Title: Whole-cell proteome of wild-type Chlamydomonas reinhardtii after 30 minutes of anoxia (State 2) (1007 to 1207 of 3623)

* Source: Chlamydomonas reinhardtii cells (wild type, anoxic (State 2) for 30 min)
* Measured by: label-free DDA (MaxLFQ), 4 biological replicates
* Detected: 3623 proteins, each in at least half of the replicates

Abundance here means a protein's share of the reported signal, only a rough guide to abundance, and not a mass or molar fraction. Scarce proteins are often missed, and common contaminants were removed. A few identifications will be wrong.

* CHLRE_10g439100v5 (CCT1 T-complex protein 1, alpha subunit aka Cre10.g439100_4532.1) | 0.013%
* CHLRE_17g728800v5 (IDH1 Isocitrate dehydrogenase, NAD-dependent aka Cre17.g728800_4532.1) | 0.013%
* CHLRE_03g171100v5 (__unknown protein__ aka Cre03.g171100_4532.1) | 0.013%
* CHLRE_12g507400v5 (Long-chain-fatty-acid--CoA ligase) | 0.013%
* CHLRE_16g687350v5 (Acyl-CoA oxidase/dehydrogenase aka ACX3 aka Cre16.g687350_4532.1) | 0.013%
* CHLRE_14g615000v5 (Methionine sulphoxide reductase, possibly a selenoprotein aka MSRB1A aka Cre14.g615000_4532.1) | 0.013%
* Cre06.g252650.t1.2 (LEU1S Isopropylmalate dehydratase, small subunit) | 0.013%
* CHLRE_04g229700v5 (UGP1 UDP-glucose pyrophosphorylase aka Cre04.g229700_4532.1) | 0.013%
* CHLRE_03g185600v5 (OGD3 Dihydrolipoamide succinyltransferase) | 0.013%
* CHLRE_03g144967v5 (__unknown protein__ aka Cre03.g144967_4532.1) | 0.013%
* CHLRE_11g467778v5 (__unknown protein__) | 0.013%
* CHLRE_12g517900v5 (SECA1 Chloroplast-associated SecA protein aka Cre12.g517900_4532.9 aka Cre12.g517900_4532.10 aka Cre12.g517900_4532.8 aka Cre12.g517900_4532.2) | 0.013%
* CHLRE_06g255100v5 (__unknown protein__) | 0.013%
* CHLRE_03g192350v5 (__unknown protein__ aka Cre03.g192350_4532.5 aka Cre03.g192350_4532.2 aka Cre03.g192350_4532.3 aka Cre03.g192350_4532.4) | 0.013%
* CHLRE_12g517400v5 (RAB5 RAB-like GTP-Binding Protein aka Cre12.g517400_4532.1) | 0.013%
* CHLRE_11g478700v5 (FKB15-4 Peptidyl-prolyl cis-trans isomerase, FKBP-type aka FKB15D aka Cre11.g478700_4532.1) | 0.013%
* CHLRE_03g167051v5 (__unknown protein__ aka Cre03.g167051_4532.1) | 0.013%
* Cre07.g328900.t1.2 (CDPK9 Calcium/calmodulin-dependent protein kinase aka CDPK3 aka Cre07.g328900_4532.1) | 0.013%
* CHLRE_13g566700v5 (__unknown protein__ aka Cre13.g566700_4532.1) | 0.013%
* CHLRE_16g691450v5 (__unknown protein__ aka Cre16.g691450_4532.2) | 0.013%
* CHLRE_11g467547v5 (__unknown protein__) | 0.013%
* CHLRE_13g577850v5 (FKB20 peptidyl-prolyl cis-trans isomerase, FKBP-type) | 0.013%
* CHLRE_17g724350v5 (POA5 20S proteasome alpha subunit E aka Cre17.g724350_4532.1) | 0.013%
* CHLRE_06g259100v5 (__unknown protein__) | 0.013%
* CHLRE_10g446550v5 (ATPVF Vacuolar ATP synthase subunit F aka ATPVF1 aka Cre10.g446550_4532.1) | 0.013%
* CHLRE_07g328150v5 (PDI4 Protein disulfide isomerase aka Cre07.g328150_4532.1 aka Cre07.g328150.t2.1) | 0.013%
* CHLRE_05g246800v5 (GUN4 Tetrapyrrole-binding protein, chloroplast precursor aka Cre05.g246800_4532.1) | 0.013%
* CHLRE_03g189300v5 (PLAP10 Plastid lipid associated protein aka Cre03.g189300_4532.1) | 0.013%
* CHLRE_06g251450v5 (NIC7 Quinolinate synthetase A) | 0.013%
* CHLRE_07g323600v5 (__unknown protein__ aka Cre07.g323600_4532.1) | 0.013%
* CHLRE_12g497850v5 (__unknown protein__ aka Cre12.g497850_4532.1) | 0.013%
* CHLRE_06g251150v5 (OHP2 low CO2 and stress-induced one-helix protein) | 0.013%
* CHLRE_04g216950v5 (__unknown protein__ aka Cre04.g216950_4532.1) | 0.013%
* CHLRE_05g247950v5 (__unknown protein__ aka Cre05.g247950_4532.2) | 0.013%
* CHLRE_16g677205v5 (__unknown protein__ aka Cre16.g677205_4532.1 aka Cre16.g677205_4532.4) | 0.013%
* CHLRE_03g156250v5 (POC13 Proteome of centriole protein 13) | 0.013%
* CHLRE_10g458500v5 (ASK1 Aspartate kinase aka Cre10.g458500_4532.1) | 0.013%
* CHLRE_17g727100v5 (__unknown protein__ aka TIC56 aka Cre17.g727100_4532.1) | 0.013%
* CHLRE_06g284250v5 (LHCBM8 Light-harvesting Chlorophyll a/b binding protein of LHCII aka Cre06.g284250_4532.1) | 0.013%
* CHLRE_16g675637v5 (SUM1 Small ubiquitin-like modifier aka SUMO4 aka Cre16.g675637_4532.1) | 0.013%
* CHLRE_10g423250v5 (MDY2 NAD-dependent malate dehydrogenase aka MDH2 aka Cre10.g423250_4532.1) | 0.013%
* CHLRE_10g441200v5 (LAL3 La-domain RNA-binding protein aka Cre10.g441200_4532.2) | 0.012%
* CHLRE_04g217921v5 (COPB1 Beta subunit of COP-I complex aka Cre04.g217921_4532.1) | 0.012%
* CHLRE_02g082825v5 (TSS1 Seryl tRNA(Sec) synthetase) | 0.012%
* CHLRE_06g264050v5 (__unknown protein__) | 0.012%
* CHLRE_12g553250v5 (PFK2 Phosphofructokinase aka Cre12.g553250_4532.1 aka Cre12.g553250_4532.4) | 0.012%
* CHLRE_06g252450v5 (__unknown protein__) | 0.012%
* CHLRE_03g145247v5 (TEF11 S-isoprenylcysteine O-methyltransferase aka Cre03.g145247_4532.1) | 0.012%
* CHLRE_06g299650v5 (CLPR6 inactive subunit of chloroplast ClpP complex aka Cre06.g299650_4532.1 aka Cre06.g299650_4532.2) | 0.012%
* CHLRE_07g326950v5 (__unknown protein__ aka Cre07.g326950_4532.1) | 0.012%
* CHLRE_09g410600v5 (Phosphoprotein phosphatase 2C-related aka Cre09.g410600_4532.2 aka Cre09.g410600_4532.3 aka Cre09.g410600_4532.4 aka Cre09.g410600_4532.5) | 0.012%
* CHLRE_02g108900v5 (CAM6 Calmodulin-like protein aka Cre02.g108900_4532.1) | 0.012%
* CHLRE_11g467668v5 (NUOB22 NADH:ubiquinone oxidoreductase 14 kDa subunit) | 0.012%
* CHLRE_09g396650v5 (PAT2 Phosphate acetyltransferase aka Cre09.g396650_4532.1) | 0.012%
* CHLRE_13g602350v5 (__unknown protein__ aka Cre13.g602350_4532.6 aka Cre13.g602350_4532.3) | 0.012%
* CHLRE_01g005050v5 (Golgi apparatus protein 1) | 0.012%
* CHLRE_01g050850v5 (PKL1 Protein Phosphatase 1 beta) | 0.012%
* CHLRE_03g164700v5 (__unknown protein__ aka Cre03.g164700_4532.1) | 0.012%
* CHLRE_06g300650v5 (__unknown protein__ aka Cre06.g300650_4532.1 aka Cre06.g300650_4532.2) | 0.012%
* CHLRE_10g459750v5 (NUOA1 NADH:ubiquinone oxidoreductase 8 kDa subunit aka Cre10.g459750_4532.1) | 0.012%
* CHLRE_07g313700v5 (TSE2 Glutamyl/glutaminyl-tRNA synthetase) | 0.012%
* CHLRE_01g026550v5 (CCT7 T-complex protein 1, eta subunit aka Cre01.g026550_4532.1) | 0.012%
* CHLRE_16g673001v5 (LCI2 Low-CO2 inducible protein aka FAD4 aka Cre16.g673001_4532.1) | 0.012%
* CHLRE_16g669550v5 (METC1 Cystathionine beta-lyase) | 0.012%
* CHLRE_09g408300v5 (__unknown protein__) | 0.012%
* CHLRE_13g570851v5 (PSB34 PSII assembly protein) | 0.012%
* CHLRE_17g722650v5 (__unknown protein__ aka Cre17.g722650_4532.1) | 0.012%
* CHLRE_06g278098v5 (Methylcrotonoyl-CoA carboxylase alpha subunit) | 0.012%
* CHLRE_14g626900v5 (PMM Phophomannomutase) | 0.012%
* CHLRE_01g039150v5 (TIC21 21 kDa translocon at the inner membrane of chloroplasts aka CPLD5 aka Cre01.g039150_4532.2) | 0.012%
* CHLRE_01g005850v5 (FAP23 Cobalamin adenosyltransferase aka Cre01.g005850_4532.1) | 0.012%
* CHLRE_16g651750v5 (TSI isoleucyl-tRNA synthetase aka TSI2 aka Cre16.g651750_4532.1 aka Cre16.g651750_4532.2) | 0.012%
* CHLRE_02g094250v5 (__unknown protein__ aka Cre02.g094250_4532.1 aka Cre02.g094250_4532.2) | 0.012%
* CHLRE_06g261800v5 (Prephenate dehydratase) | 0.012%
* Cre06.g284200.t1.2 (LHCBM9 Light-harvesting Chlorophyll a/b binding protein of LHCII aka Cre06.g284200_4532.1 aka Cre06.g284200_4532.2) | 0.012%
* CHLRE_10g439150v5 (RPT5 26S proteasome regulatory subunit aka Cre10.g439150_4532.1) | 0.012%
* Cre15.g801811_4532.1 (__unknown protein__) | 0.012%
* CHLRE_12g520200v5 (CPL8 Conserved in the Plant Lineage aka Cre12.g520200_4532.2) | 0.012%
* CHLRE_12g513150v5 (MIA40 mitochondrial intermembrane space protein involved in protein import. aka Cre12.g513150_4532.1) | 0.012%
* CHLRE_12g558100v5 (PRMT2 Protein-/Histone-arginine N-methyltransferase aka PRMT10 aka Cre12.g558100_4532.1) | 0.012%
* CHLRE_01g048150v5 (HLA8 Transcriptional co-activator/nuclease induced by high light aka Cre01.g048150_4532.1) | 0.012%
* CHLRE_10g430000v5 (__unknown protein__ aka Cre10.g430000_4532.1) | 0.012%
* CHLRE_12g537100v5 (TSV2 Valyl-tRNA synthetase aka Cre12.g537100_4532.1) | 0.012%
* CHLRE_08g370450v5 (MGE1 Mitochondrial GrpE homolog aka Cre08.g370450_4532.1) | 0.012%
* CHLRE_04g220200v5 (__unknown protein__) | 0.012%
* CHLRE_13g572900v5 (THO3 Oligoendopeptidase aka Cre13.g572900_4532.2) | 0.012%
* CHLRE_01g012150v5 (MSRA4 Peptide methionine-S-sulfoxide reductase and FKBP-type peptidyl-prolyl cis-trans isomerase aka Cre01.g012150_4532.1) | 0.012%
* CHLRE_10g456750v5 (dehydroascorbate reductase) | 0.012%
* CHLRE_13g602450v5 (__unknown protein__ aka Cre13.g602450_4532.1) | 0.012%
* CHLRE_12g501200v5 (SKP1 E3 ubiquitin ligase aka Cre12.g501200_4532.1) | 0.012%
* CHLRE_17g712300v5 (__unknown protein__) | 0.011%
* CHLRE_13g571150v5 (NUOP1 NADH:ubiquinone oxidoreductase 10 kDa subunit aka Cre13.g571150_4532.1) | 0.011%
* CHLRE_01g000900v5 (CPLD20 Conserved in the Plant Lineage and Diatoms) | 0.011%
* CHLRE_06g278122v5 (__unknown protein__ aka Cre06.g278122_4532.1) | 0.011%
* CHLRE_16g689087v5 (related to reticulon aka RTN1 aka Cre16.g689087_4532.1 aka Cre16.g689087_4532.3) | 0.011%
* CHLRE_06g259150v5 (EFG8 Translation elongation factor Tu family protein) | 0.011%
* CHLRE_09g415800v5 (__unknown protein__ aka Cre09.g415800_4532.1) | 0.011%
* CHLRE_06g279850v5 (Putative dehydrogenase aka Cre06.g279850_4532.1) | 0.011%
* CFAP53 (Cilia- and flagella-associated protein 53) | 0.011%
* CHLRE_16g689871v5 (__unknown protein__) | 0.011%
* CHLRE_14g615950v5 (__unknown protein__ aka Cre14.g615950_4532.2) | 0.011%
* CHLRE_06g273000v5 (Protein Kinase C Binding Protein) | 0.011%
* CHLRE_01g023350v5 (THO2 Oligoendopeptidase) | 0.011%
* CHLRE_02g099150v5 (SNAPA1 Alpha-SNAP, SNARE complex protein aka Cre02.g099150_4532.1) | 0.011%
* CHLRE_10g428200v5 (__unknown protein__ aka Cre10.g428200_4532.1) | 0.011%
* CHLRE_14g614900v5 (TSQ1 Glutaminyl-tRNA synthetase aka Cre14.g614900_4532.1) | 0.011%
* CHLRE_02g083800v5 (RHM2 dTDP-glucose 4,6-dehydratase aka Cre02.g083800_4532.1 aka Cre02.g083800.t2.1) | 0.011%
* CHLRE_01g001550v5 (TIF3 Predicted translation initiation factor 3 aka CIF3 aka Cre01.g001550_4532.1) | 0.011%
* CHLRE_06g267850v5 (PLS1 Phospholipid scramblase) | 0.011%
* CHLRE_16g666050v5 (CPLD49 saccharopine dehydrogenase-like protein aka Cre16.g666050_4532.1) | 0.011%
* Cre16.g683050.t1.1 (RNJ1 chloroplast RNase J) | 0.011%
* CHLRE_12g534250v5 (__unknown protein__ aka Cre12.g534250_4532.1) | 0.011%
* CHLRE_13g603225v5 (__unknown protein__) | 0.011%
* CHLRE_14g631900v5 (Similar to Putative Serine Protease aka Cre14.g631900_4532.1 aka Cre14.g631900_4532.2) | 0.011%
* CHLRE_10g424400v5 (PBB1 20S proteasome beta subunit B, type beta 2 aka Cre10.g424400_4532.1) | 0.011%
* CHLRE_05g241450v5 (FTSY Chloroplast SRP Receptor aka FTSY1 aka Cre05.g241450_4532.1 aka Cre05.g241450_4532.2 aka Cre05.g241450_4532.3) | 0.011%
* CHLRE_02g083600v5 (__unknown protein__ aka Cre02.g083600_4532.1 aka Cre02.g083600.t1.2) | 0.011%
* CHLRE_07g331500v5 (CLPR3 inactive subunit of chloroplast ClpP complex aka Cre07.g331500_4532.3) | 0.011%
* CHLRE_01g055420v5 (__unknown protein__ aka PP2A1 aka Cre01.g055420_4532.1) | 0.011%
* CHLRE_16g683793v5 (__unknown protein__ aka Cre16.g683793_4532.1) | 0.011%
* CHLRE_16g683081v5 (__unknown protein__) | 0.011%
* CHLRE_14g619550v5 (POA7 20S proteasome alpha subunit G aka Cre14.g619550_4532.1) | 0.011%
* CHLRE_03g182050v5 (__unknown protein__) | 0.011%
* CHLRE_16g653350v5 (__unknown protein__ aka Cre16.g653350_4532.1) | 0.011%
* Cre09.g392467.t1.1 (ATX1 copper chaperone aka Cre09.g392467_4532.1) | 0.011%
* CHLRE_02g143550v5 (LCI16 Early light-inducible protein aka ELIP3 aka Cre02.g143550_4532.2) | 0.011%
* CHLRE_02g091550v5 (WHI Whirly domain protein aka Cre02.g091550_4532.1) | 0.011%
* CreCp.g802298_4532.1 (rpoA RNA polymerase alpha subunit) | 0.011%
* CHLRE_12g560900v5 (AOF7 Flavin-containing amine oxidase aka CPLD35 aka Cre12.g560900_4532.1 aka Cre12.g560900_4532.2) | 0.011%
* CHLRE_09g389430v5 (__unknown protein__ aka TSF3 aka Cre09.g389430_4532.1) | 0.011%
* CHLRE_10g436350v5 (SHKF1 Shikimate kinase aka Cre10.g436350_4532.2) | 0.011%
* CHLRE_09g394350v5 (NUP155 Nuclear pore protein aka Cre09.g394350_4532.1 aka Cre09.g394350_4532.2) | 0.011%
* CHLRE_02g147302v5 (__unknown protein__) | 0.011%
* CHLRE_02g077350v5 (HDH1 Histidinol dehydrogenase) | 0.011%
* CHLRE_13g576400v5 (aminotransferase related to 4-amino-4-deoxychorismate lyase aka Cre13.g576400_4532.1) | 0.011%
* CHLRE_03g144564v5 (MMP13 Matrix metalloproteinase aka Cre03.g144564_4532.1) | 0.011%
* CHLRE_03g213313v5 (__unknown protein__ aka Cre03.g213313_4532.1) | 0.011%
* CHLRE_17g708300v5 (RPN12 26S proteasome regulatory subunit aka Cre17.g708300_4532.1) | 0.011%
* CHLRE_13g591400v5 (COA1 Pantothenate kinase) | 0.011%
* CHLRE_02g111700v5 (EFH1 EF-hand Calcium binding protein aka Cre02.g111700_4532.1) | 0.011%
* CHLRE_14g633550v5 (Sterol carrier/transfer protein aka SCP2 aka Cre14.g633550_4532.1) | 0.011%
* CHLRE_10g459400v5 (__unknown protein__ aka Cre10.g459400_4532.1) | 0.011%
* CHLRE_16g679500v5 (NUOB8 NADH:ubiquinone oxidoreductase 11 kDa subunit aka Cre16.g679500_4532.1) | 0.011%
* CHLRE_03g181500v5 (STA11 4-alpha-glucanotransferase aka DPE1 aka Cre03.g181500_4532.1) | 0.011%
* CHLRE_06g251400v5 (MME6 NADP-dependent malic enzyme) | 0.011%
* CHLRE_10g460050v5 (FLU FLU protein, chloroplast precursor aka FLU1 aka Cre10.g460050_4532.1) | 0.011%
* CHLRE_17g702200v5 (Uncharacterized protein) | 0.011%
* CHLRE_16g682900v5 (CLPR2 inactive subunit of chloroplast ClpP complex aka Cre16.g682900_4532.1) | 0.011%
* CHLRE_11g478156v5 (AP1B1 Beta1-Adaptin) | 0.011%
* Cre09.g393150.t1.2 (FOX1 Multicopper ferroxidase aka Cre09.g393150_4532.1 aka Cre09.g393150_4532.2) | 0.011%
* CHLRE_13g579550v5 (CGL27 Conserved in the Green Lineage aka Cre13.g579550_4532.1) | 0.011%
* CHLRE_03g199759v5 (__unknown protein__ aka Cre03.g199759_4532.1 aka Cre03.g199759.t2.1) | 0.011%
* TOC34 (Translocase of chloroplast 34 homolog, chloroplastic) | 0.011%
* CHLRE_01g036950v5 (CBA1 Cobalamin 5'-phosphate synthase aka Cre01.g036950_4532.1) | 0.011%
* CHLRE_01g026600v5 (UBC11 E2 Ubiquitin conjugating enzyme) | 0.011%
* CHLRE_03g156750v5 (CCT5 T-complex protein 1, epsilon subunit aka Cre03.g156750_4532.1) | 0.011%
* CHLRE_09g416750v5 (CCT2 T-complex protein 1, beta subunit) | 0.01%
* CHLRE_16g651923v5 (__unknown protein__ aka CRTISO1 aka Cre16.g651923_4532.1) | 0.01%
* CRD1 (Magnesium-protoporphyrin IX monomethyl ester [oxidative] cyclase 1, chloroplastic) | 0.01%
* CHLRE_13g567800v5 (Protein phosphatase 2A regulatory B subunit aka Cre13.g567800_4532.1 aka Cre13.g567800_4532.6 aka Cre13.g567800_4532.5) | 0.01%
* CHLRE_04g223800v5 (__unknown protein__ aka Cre04.g223800.t1.2) | 0.01%
* Cre06.g304500.t1.2 (ZYS4 Zygote-specific protein aka Cre06.g304500_4532.1) | 0.01%
* CHLRE_09g410250v5 (__unknown protein__ aka Cre09.g410250_4532.1) | 0.01%
* CHLRE_17g734516v5 (RPN9 26S proteasome regulatory subunit aka Cre17.g734516_4532.1) | 0.01%
* CHLRE_03g145507v5 (__unknown protein__) | 0.01%
* CHLRE_01g025250v5 (RFK2 Riboflavin kinase aka Cre01.g025250_4532.1) | 0.01%
* CHLRE_12g555150v5 (NUOB10 NADH:ubiquinone oxidoreductase 17.8 kDa subunit aka Cre12.g555150_4532.1) | 0.01%
* CHLRE_03g202113v5 (__unknown protein__ aka Cre03.g202113_4532.1) | 0.01%
* STT7 (Serine/threonine-protein kinase stt7, chloroplastic) | 0.01%
* CHLRE_17g704850v5 (__unknown protein__ aka Cre17.g704850_4532.1) | 0.01%
* CHLRE_12g515150v5 (__unknown protein__ aka Cre12.g515150_4532.1) | 0.01%
* Cre07.g324200.t1.2 (BTA1 Diacylglyceryl-N,N,N-trimethylhomoserine synthesis protein aka Cre07.g324200_4532.1 aka Cre07.g324200_4532.2) | 0.01%
* CHLRE_10g423300v5 (__unknown protein__) | 0.01%
* CHLRE_09g394399v5 (__unknown protein__ aka Cre09.g394399_4532.1 aka Cre09.g394399_4532.2 aka Cre09.g394399_4532.3) | 0.01%
* CHLRE_09g396438v5 (__unknown protein__) | 0.01%
* CHLRE_06g296600v5 (RFS1 Riboflavin synthase aka Cre06.g296600_4532.2) | 0.01%
* CHLRE_12g533351v5 (CLPB5 ClpB chaperone, Hsp100 family aka Cre12.g533351_4532.1) | 0.01%
* CHLRE_17g727950v5 (RPN2 26S proteasome regulatory subunit) | 0.01%
* CHLRE_08g384000v5 (CYP771A1 Cytochrome P450, CYP197 superfamily aka Cre08.g384000_4532.1) | 0.01%
* CHLRE_01g022500v5 (MME5 NADP malic enzyme aka Cre01.g022500_4532.1) | 0.01%
* CHLRE_02g087950v5 (TSM1 Methionyl-tRNA synthetase aka Cre02.g087950_4532.3 aka Cre02.g087950_4532.2) | 0.01%
* CHLRE_17g742300v5 (FAP179 Flagellar Associated Protein 179 aka Cre17.g742300_4532.1) | 0.01%
* CHLRE_10g432900v5 (Aldo/keto reductase aka Cre10.g432900_4532.1) | 0.01%
* CHLRE_02g077750v5 (FAP211 Flagellar Associated Protein 211 aka Cre02.g077750_4532.2) | 0.01%
* CHLRE_16g669650v5 (__unknown protein__ aka Cre16.g669650_4532.1) | 0.01%
* CHLRE_17g734300v5 (__unknown protein__ aka Cre17.g734300.t2.1) | 0.01%
* CHLRE_12g554350v5 (__unknown protein__) | 0.01%
* CHLRE_12g517100v5 (__unknown protein__) | 0.01%
* CHLRE_12g531900v5 (FLVA thylakoid flavodiiron protein) | 0.01%
* CHLRE_16g681900v5 (SECY1 Preprotein translocase secY subunit aka Cre16.g681900_4532.1) | 0.01%
* CHLRE_02g114450v5 (__unknown protein__ aka Cre02.g114450_4532.1) | 0.01%
* CHLRE_12g540500v5 (CGL108 Conserved in the Green Lineage aka Cre12.g540500_4532.1) | 0.01%
* Cre07.g357200.t1.2 (UGD1 Similar to UDP-Glucose Dehydrogenase aka Cre07.g357200_4532.1) | 0.01%
* CHLRE_16g668350v5 (__unknown protein__ aka Cre16.g668350_4532.1) | 0.01%
* CHLRE_03g169900v5 (__unknown protein__ aka Cre03.g169900_4532.1) | 0.01%
* CHLRE_12g541250v5 (NAR1.5 Nitrite transporter) | 0.01%
* CHLRE_12g534600v5 (TOM20 Mitochondrial translocase of outer membrane, 20 kDa aka Cre12.g534600_4532.1) | 0.01%
* CHLRE_10g435300v5 (AAP1 Aspartyl aminopeptidase-like protein aka Cre10.g435300.t2.1) | 0.01%
* CHLRE_01g044600v5 (__unknown protein__) | 0.01%
* CHLRE_08g373100v5 (CYP97C3 Cytochrome P450, CYP97 superfamily) | 0.01%
* CHLRE_10g420550v5 (TSP4 C-terminal peptidase 4 aka CTPA1 aka Cre10.g420550_4532.1) | 0.01%